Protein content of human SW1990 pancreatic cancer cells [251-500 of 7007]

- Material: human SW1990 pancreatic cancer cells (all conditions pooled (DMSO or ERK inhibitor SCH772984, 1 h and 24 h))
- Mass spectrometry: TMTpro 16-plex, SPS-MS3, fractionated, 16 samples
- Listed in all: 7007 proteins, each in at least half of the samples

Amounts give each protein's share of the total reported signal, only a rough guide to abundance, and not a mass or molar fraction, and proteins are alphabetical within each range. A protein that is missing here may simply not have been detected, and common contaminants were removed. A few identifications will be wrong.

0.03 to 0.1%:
- ATP-binding cassette sub-family E member 1 (ABCE1) [P61221]
- ATP-binding cassette sub-family F member 1 (ABCF1) [Q8NE71]
- Acetyl-CoA carboxylase 1 (ACACA) [Q13085]
- Acetyl-CoA acetyltransferase, mitochondrial (ACAT1) [P24752]
- Cytosolic acyl coenzyme A thioester hydrolase (ACOT7) [O00154]
- Fatty acid CoA ligase Acsl3 (ACSL3) [O95573]
- Beta-actin-like protein 2 (ACTBL2) [Q562R1]
- Actin-related protein 2 (ACTR2) [P61160]
- Actin-related protein 3 (ACTR3) [P61158]
- Alcohol dehydrogenase class-3 (ADH5) [P11766]
- Fructose-bisphosphate aldolase C (ALDOC) [P09972]
- Acidic leucine-rich nuclear phosphoprotein 32 family member A (ANP32A) [P39687]
- Annexin A6 (ANXA6) [P08133]
- AP-2 complex subunit alpha-1 (AP2A1) [O95782]
- AP-2 complex subunit beta (AP2B1) [P63010]
- DNA repair nuclease/redox regulator APEX1 (APEX1) [P27695]
- ADP-ribosylation factor 1 (ARF1) [P84077]
- Asparagine synthetase [glutamine-hydrolyzing] (ASNS) [P08243]
- Aspartyl/asparaginyl beta-hydroxylase (ASPH) [Q12797]
- Sarcoplasmic/endoplasmic reticulum calcium ATPase 2 (ATP2A2) [P16615]
- ATP synthase F(1) complex subunit alpha, mitochondrial (ATP5F1A) [P25705]
- Calcyclin-binding protein (CACYBP) [Q9HB71]
- Multifunctional protein CAD (CAD) [P27708]
- Calmodulin-3 (CALM3/CALM2/CALM1) [P0DP25]
- Calpain-1 catalytic subunit (CAPN1) [P07384]
- Calpain-2 catalytic subunit (CAPN2) [P17655]
- Caprin-1 (CAPRIN1) [Q14444]
- F-actin-capping protein subunit alpha-1 (CAPZA1) [P52907]
- Calpastatin (CAST) [P20810]
- Caveolin-1 (CAV1) [Q03135]
- Carbonyl reductase [NADPH] 1 (CBR1) [P16152]
- Chromobox protein homolog 5 (CBX5) [P45973]
- T-complex protein 1 subunit beta (CCT2) [P78371]
- T-complex protein 1 subunit delta (CCT4) [P50991]
- T-complex protein 1 subunit eta (CCT7) [Q99832]
- Protein CDV3 homolog (CDV3) [Q9UKY7]
- Cytoskeleton-associated protein 4 (CKAP4) [Q07065]
- Cytoskeleton-associated protein 5 (CKAP5) [Q14008]
- Creatine kinase B-type (CKB) [P12277]
- Chloride intracellular channel protein 4 (CLIC4) [Q9Y696]
- Calponin-3 (CNN3) [Q15417]
- Coatomer subunit beta' (COPB2) [P35606]
- Coatomer subunit gamma-1 (COPG1) [Q9Y678]
- Cytochrome c oxidase subunit 5B, mitochondrial (COX5B) [P10606]
- Cysteine-rich protein 1 (CRIP1) [P50238]
- Citrate synthase, mitochondrial (CS) [O75390]
- Catenin alpha-1 (CTNNA1) [P35221]
- Cathepsin D (CTSD) [P07339]
- Src substrate cortactin (CTTN) [Q14247]
- NADH-cytochrome b5 reductase 3 (CYB5R3) [P00387]
- Aspartate--tRNA ligase, cytoplasmic (DARS1) [P14868]
- Acyl-CoA-binding protein (DBI) [P07108]
- N(G),N(G)-dimethylarginine dimethylaminohydrolase 1 (DDAH1) [O94760]
- DNA damage-binding protein 1 (DDB1) [Q16531]
- D-dopachrome decarboxylase (DDT/DDTL) [P30046]
- ATP-dependent RNA helicase DDX1 (DDX1) [Q92499]
- Probable ATP-dependent RNA helicase DDX17 (DDX17) [Q92841]
- ATP-dependent RNA helicase DDX3X (DDX3X/DDX3Y) [O00571]
- Protein diaphanous homolog 1 (DIAPH1) [O60610]
- Dihydrolipoyllysine-residue acetyltransferase component of pyruvate dehydrogenase complex, mitochondrial (DLAT) [P10515]
- Dynamin-2 (DNM2) [P50570]
- Destrin (DSTN) [P60981]
- Elongation factor 1-alpha 2 (EEF1A2) [Q05639]
- Interferon-induced, double-stranded RNA-activated protein kinase (EIF2AK2) [P19525]
- Eukaryotic translation initiation factor 2 subunit 1 (EIF2S1) [P05198]
- Eukaryotic translation initiation factor 2 subunit 2 (EIF2S2) [P20042]
- Eukaryotic translation initiation factor 3 subunit A (EIF3A) [Q14152]
- Eukaryotic translation initiation factor 3 subunit B (EIF3B) [P55884]
- Eukaryotic translation initiation factor 3 subunit C (EIF3C/EIF3CL) [Q99613]
- Eukaryotic translation initiation factor 3 subunit M (EIF3M) [Q7L2H7]
- Eukaryotic translation initiation factor 4H (EIF4H) [Q15056]
- Eukaryotic translation initiation factor 5A-1 (EIF5A/EIF5AL1) [P63241]
- Eukaryotic translation initiation factor 5B (EIF5B) [O60841]
- Eukaryotic translation initiation factor 6 (EIF6) [P56537]
- Epiplakin (EPPK1) [P58107]
- Extended synaptotagmin-1 (ESYT1) [Q9BSJ8]
- Phenylalanine--tRNA ligase beta subunit (FARSB) [Q9NSD9]
- Ubiquitin-like FUBI-ribosomal protein eS30 fusion protein (FAU) [P62861]
- Fumarate hydratase, mitochondrial (FH) [P07954]
- Peptidyl-prolyl cis-trans isomerase FKBP3 (FKBP3) [Q00688]
- RNA-binding protein FXR1 (FXR1) [P51114]
- Glutamine amidotransferase-like class 1 domain-containing protein 1 (GATD1) [Q8NB37]
- Rab GDP dissociation inhibitor alpha (GDI1) [P31150]
- Elongation factor G, mitochondrial (GFM1) [Q96RP9]
- Glutamine--fructose-6-phosphate aminotransferase [isomerizing] 1 (GFPT1) [Q06210]
- Glutaminase kidney isoform, mitochondrial (GLS) [O94925]
- Glutamate dehydrogenase 1, mitochondrial (GLUD1/GLUD2) [P00367]
- GMP synthase [glutamine-hydrolyzing] (GMPS) [P49915]
- Eukaryotic peptide chain release factor GTP-binding subunit ERF3A (GSPT1) [P15170]
- General transcription factor II-I (GTF2I) [P78347]
- Histone H3.1 (H3C1/H3C15/H3-4) [P68431]
- Hepatoma-derived growth factor (HDGF) [P51858]
- High mobility group protein B1 (HMGB1) [P09429]
- Heterogeneous nuclear ribonucleoprotein A1 (HNRNPA1/HNRNPA1L3) [P09651]
- Heterogeneous nuclear ribonucleoprotein L (HNRNPL) [P14866]
- Heterogeneous nuclear ribonucleoprotein U-like protein 2 (HNRNPUL2) [Q1KMD3]
- 10 kDa heat shock protein, mitochondrial (HSPE1) [P61604]
- Isoleucine--tRNA ligase, cytoplasmic (IARS1) [P41252]
- Isocitrate dehydrogenase [NADP] cytoplasmic (IDH1) [O75874]
- Insulin-like growth factor 2 mRNA-binding protein 3 (IGF2BP3) [O00425]
- Interleukin enhancer-binding factor 2 (ILF2) [Q12905]
- Interleukin enhancer-binding factor 3 (ILF3) [Q12906]
- MICOS complex subunit MIC60 (IMMT) [Q16891]
- Ubiquitin-like protein ISG15 (ISG15) [P05161]
- Integrin alpha-3 (ITGA3) [P26006]
- Integrin alpha-6 (ITGA6) [P23229]
- Integrin beta-1 (ITGB1) [P05556]
- Junction plakoglobin (JUP) [P14923]
- Lysine--tRNA ligase (KARS1) [Q15046]
- Far upstream element-binding protein 2 (KHSRP) [Q92945]
- Kinesin light chain 1 (KLC1) [Q07866]
- Kinectin (KTN1) [Q86UP2]
- Cytosol aminopeptidase (LAP3) [P28838]
- Leucine--tRNA ligase, cytoplasmic (LARS1) [Q9P2J5]
- LIM and SH3 domain protein 1 (LASP1) [Q14847]
- Lamin-B2 (LMNB2) [Q03252]
- Leucine-rich repeat flightless-interacting protein 1 (LRRFIP1) [Q32MZ4]
- Microtubule-actin cross-linking factor 1, isoforms 1/2/3/4/5 (MACF1) [Q9UPN3]
- Mesencephalic astrocyte-derived neurotrophic factor (MANF) [P55145]
- Microtubule-associated protein 1B (MAP1B) [P46821]
- Methionine--tRNA ligase, cytoplasmic (MARS1) [P56192]
- DNA replication licensing factor MCM4 (MCM4) [P33991]
- Malate dehydrogenase, cytoplasmic (MDH1) [P40925]
- Large ribosomal subunit protein bL12m (MRPL12) [P52815]
- Metallothionein-2 (MT2A) [P02795]
- Myosin-14 (MYH14) [Q7Z406]
- Myosin light polypeptide 6 (MYL6) [P60660]
- Unconventional myosin-Ib (MYO1B) [O43795]
- NAD(P)H-hydrate epimerase (NAXE) [Q8NCW5]
- Neutral cholesterol ester hydrolase 1 (NCEH1) [Q6PIU2]
- NPC intracellular cholesterol transporter 2 (NPC2) [P61916]
- Puromycin-sensitive aminopeptidase (NPEPPS) [P55786]
- ADP-sugar pyrophosphatase (NUDT5) [Q9UKK9]
- Nuclear pore complex protein Nup93 (NUP93) [Q8N1F7]
- Nuclear transport factor 2 (NUTF2) [P61970]
- Obg-like ATPase 1 (OLA1) [Q9NTK5]
- Bifunctional phosphoribosylaminoimidazole carboxylase/phosphoribosylaminoimidazole succinocarboxamide synthetase (PAICS) [P22234]
- Poly [ADP-ribose] polymerase 1 (PARP1) [P09874]
- Phosphoenolpyruvate carboxykinase [GTP], mitochondrial (PCK2) [Q16822]
- Proliferating cell nuclear antigen (PCNA) [P12004]
- Programmed cell death 6-interacting protein (PDCD6IP) [Q8WUM4]
- PDZ and LIM domain protein 1 (PDLIM1) [O00151]
- Prefoldin subunit 6 (PFDN6) [O15212]
- 6-phosphogluconate dehydrogenase, decarboxylating (PGD) [P52209]
- 6-phosphogluconolactonase (PGLS) [O95336]
- Prohibitin 1 (PHB1) [P35232]
- Presequence protease, mitochondrial (PITRM1) [Q5JRX3]
- Perilipin-3 (PLIN3) [O60664]
- Serine/threonine-protein phosphatase 2A catalytic subunit beta isoform (PPP2CB) [P62714]
- Serine/threonine-protein phosphatase 5 (PPP5C) [P53041]
- Thioredoxin-dependent peroxide reductase, mitochondrial (PRDX3) [P30048]
- cAMP-dependent protein kinase type I-alpha regulatory subunit (PRKAR1A) [P10644]
- Protein arginine N-methyltransferase 1 (PRMT1) [Q99873]
- Protein PRRC2C (PRRC2C) [Q9Y520]
- Proteasome subunit alpha type-1 (PSMA1) [P25786]
- Proteasome subunit alpha type-6 (PSMA6) [P60900]
- 26S proteasome regulatory subunit 7 (PSMC2) [P35998]
- 26S proteasome regulatory subunit 6A (PSMC3) [P17980]
- 26S proteasome regulatory subunit 8 (PSMC5) [P62195]
- 26S proteasome regulatory subunit 10B (PSMC6) [P62333]
- 26S proteasome non-ATPase regulatory subunit 1 (PSMD1) [Q99460]
- 26S proteasome non-ATPase regulatory subunit 13 (PSMD13) [Q9UNM6]
- 26S proteasome non-ATPase regulatory subunit 2 (PSMD2) [Q13200]
- 26S proteasome non-ATPase regulatory subunit 3 (PSMD3) [O43242]
- Proteasome activator complex subunit 2 (PSME2) [Q9UL46]
- Tyrosine-protein phosphatase non-receptor type 1 (PTPN1) [P18031]
- Glutamine--tRNA ligase (QARS1) [P47897]
- Ras-related protein Rab-1B (RAB1B) [Q9H0U4]
- E3 SUMO-protein ligase RanBP2 (RANBP2) [P49792]
- Ran GTPase-activating protein 1 (RANGAP1) [P46060]
- Histone-binding protein RBBP7 (RBBP7) [Q16576]
- Protein RCC2 (RCC2) [Q9P258]
- Reticulocalbin-1 (RCN1) [Q15293]
- Radixin (RDX) [P35241]
- ATP-dependent DNA helicase Q1 (RECQL) [P46063]
- E3 ubiquitin-protein ligase RNF213 (RNF213) [Q63HN8]
- Aminopeptidase B (RNPEP) [Q9H4A4]
- Large ribosomal subunit protein uL11 (RPL12) [P30050]
- Large ribosomal subunit protein eL13 (RPL13) [P26373]
- Large ribosomal subunit protein eL20 (RPL18A) [Q02543]
- Large ribosomal subunit protein eL24 (RPL24) [P83731]
- Large ribosomal subunit protein eL28 (RPL28) [P46779]
- Large ribosomal subunit protein uL3 (RPL3) [P39023]
- Large ribosomal subunit protein eL30 (RPL30) [P62888]
- Large ribosomal subunit protein eL32 (RPL32) [P62910]
- Large ribosomal subunit protein uL30 (RPL7) [P18124]
- Large ribosomal subunit protein eL8 (RPL7A) [P62424]
- Small ribosomal subunit protein eS12 (RPS12) [P25398]
- Small ribosomal subunit protein eS24 (RPS24) [P62847]
- Small ribosomal subunit protein eS25 (RPS25) [P62851]
- Small ribosomal subunit protein eS26 (RPS26/RPS26P11) [P62854]
- Small ribosomal subunit protein eS1 (RPS3A) [P61247]
- Small ribosomal subunit protein eS4, X isoform (RPS4X) [P62701]
- Small ribosomal subunit protein uS7 (RPS5) [P46782]
- Small ribosomal subunit protein uS4 (RPS9) [P46781]
- Ribosomal L1 domain-containing protein 1 (RSL1D1) [O76021]
- Deoxynucleoside triphosphate triphosphohydrolase SAMHD1 (SAMHD1) [Q9Y3Z3]
- Ribosome maturation protein SBDS (SBDS) [Q9Y3A5]
- Sec1 family domain-containing protein 1 (SCFD1) [Q8WVM8]
- Protein SEC13 homolog (SEC13) [P55735]
- Protein transport protein Sec31A (SEC31A) [O94979]
- Septin-11 (SEPTIN11) [Q9NVA2]
- Septin-2 (SEPTIN2) [Q15019]
- Septin-9 (SEPTIN9) [Q9UHD8]
- SERPINE1 mRNA-binding protein 1 (SERBP1) [Q8NC51]
- Leukocyte elastase inhibitor (SERPINB1) [P30740]
- Plasminogen activator inhibitor 2 (SERPINB2) [P05120]
- Serpin B5 (SERPINB5) [P36952]
- Splicing factor 3A subunit 1 (SF3A1) [Q15459]
- Splicing factor 3B subunit 1 (SF3B1) [O75533]
- Splicing factor 3B subunit 2 (SF3B2) [Q13435]
- Splicing factor 3B subunit 3 (SF3B3) [Q15393]
- Splicing factor, proline- and glutamine-rich (SFPQ) [P23246]
- SH3 domain-containing kinase-binding protein 1 (SH3KBP1) [Q96B97]
- Serine hydroxymethyltransferase, mitochondrial (SHMT2) [P34897]
- SWI/SNF-related matrix-associated actin-dependent regulator of chromatin subfamily A member 5 (SMARCA5) [O60264]
- Structural maintenance of chromosomes protein 4 (SMC4) [Q9NTJ3]
- Spermine synthase (SMS) [P52788]
- Small nuclear ribonucleoprotein E (SNRPE) [P62304]
- FACT complex subunit SSRP1 (SSRP1) [Q08945]
- Serine-threonine kinase receptor-associated protein (STRAP) [Q9Y3F4]
- FACT complex subunit SPT16 (SUPT16H) [Q9Y5B9]
- Transaldolase (TALDO1) [P37837]
- Antigen peptide transporter 1 (TAP1) [Q03518]
- Treacle protein (TCOF1) [Q13428]
- Transferrin receptor protein 1 (TFRC) [P02786]
- Tropomodulin-3 (TMOD3) [Q9NYL9]
- Thymosin beta-4 (TMSB4X) [P62328]
- Transportin-1 (TNPO1) [Q92973]
- Tumor protein D54 (TPD52L2) [O43399]
- Tropomyosin alpha-4 chain (TPM4) [P67936]
- Tripeptidyl-peptidase 2 (TPP2) [P29144]
- E3 ubiquitin/ISG15 ligase TRIM25 (TRIM25) [Q14258]
- Tubulin beta-8 chain (TUBB8) [Q3ZCM7]
- Elongation factor Tu, mitochondrial (TUFM) [P49411]
- Thioredoxin reductase 1, cytoplasmic (TXNRD1) [Q16881]
- Splicing factor U2AF 65 kDa subunit (U2AF2) [P26368]
- UDP-N-acetylhexosamine pyrophosphorylase (UAP1) [Q16222]
- Ubiquitin-conjugating enzyme E2 L3 (UBE2L3) [P68036]
- Ubiquitin-conjugating enzyme E2 variant 1 (UBE2V1) [Q13404]
- E3 ubiquitin-protein ligase UBR4 (UBR4) [Q5T4S7]
- UDP-glucose:glycoprotein glucosyltransferase 1 (UGGT1) [Q9NYU2]
- Regulator of nonsense transcripts 1 (UPF1) [Q92900]
- Ubiquitin carboxyl-terminal hydrolase 5 (USP5) [P45974]
- Vesicle-associated membrane protein-associated protein A (VAPA) [Q9P0L0]
- Synaptic vesicle membrane protein VAT-1 homolog (VAT1) [Q99536]
- Non-selective voltage-gated ion channel VDAC2 (VDAC2) [P45880]
- Y-box-binding protein 1 (YBX1) [P67809]
- 14-3-3 protein gamma (YWHAG) [P61981]
- Zinc finger protein 185 (ZNF185) [O15231]